Pseudomonas putida Small ribosomal subunit protein uS8 (rpsH) [Q88QM1]

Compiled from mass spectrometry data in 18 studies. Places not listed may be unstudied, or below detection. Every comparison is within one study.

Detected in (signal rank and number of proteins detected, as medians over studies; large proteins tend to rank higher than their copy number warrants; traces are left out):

* cultured cells — no. 57 of 2000 (17 studies, middle half 48 to 86)

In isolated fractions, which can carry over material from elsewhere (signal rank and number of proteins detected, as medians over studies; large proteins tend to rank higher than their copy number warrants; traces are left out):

* cultured cells, membranes — no. 92 of 2400 (1 study)

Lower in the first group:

* 2-aminoethylphosphonate as sole phosphorus source vs low phosphate — membrane-enriched fraction of cultured Pseudomonas putida BIRD-1 ΔaepXVW mutant cells — 2.2x (n=3)
* acetate vs glucose as carbon source — Pseudomonas putida KT2440 wild-type strain cultures — 1.5x (n=3)
* CRISPRi of PP_0812, PP_0815 vs control strain — Pseudomonas putida KT2440 isoprenol-producing CRISPRi strains — 1.5x (n=3)
* CRISPRi of PP_0813, PP_0815, PP_1317 vs control strain — Pseudomonas putida KT2440 isoprenol-producing CRISPRi strains — 1.5x (n=3)
* CRISPRi PP_0368+PP_0751+PP_0812+PP_0815 vs control strain — Pseudomonas putida KT2440 CRISPRi strains engineered for isoprenol production — 1.7x (n=3)
* CRISPRi PP_0368+PP_0751+PP_0813 vs control strain — Pseudomonas putida KT2440 CRISPRi strains engineered for isoprenol production — 1.5x (n=3)
* CRISPRi PP_0368+PP_0812+PP_0813+PP_0815 vs control strain — Pseudomonas putida KT2440 CRISPRi strains engineered for isoprenol production — 1.8x (n=3)
* CRISPRi PP_0368+PP_0812+PP_0814 vs control strain — Pseudomonas putida KT2440 CRISPRi strains engineered for isoprenol production — 1.5x (n=3); this study has 6 more such comparisons